**PF3D7_1024500 – Uncharacterized protein in Plasmodium falciparum**

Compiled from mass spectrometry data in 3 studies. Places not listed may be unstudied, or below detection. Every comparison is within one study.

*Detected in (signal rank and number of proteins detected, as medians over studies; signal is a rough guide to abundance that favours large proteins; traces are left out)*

• gametocytes: #1000 of 4300 (1 study)
• asexual blood stage (Plasmodium falciparum with Homo sapiens): #2900 of 5900 (1 study)
• cultured cells: #2400 of 3800 (2 studies, 2400 to 2500)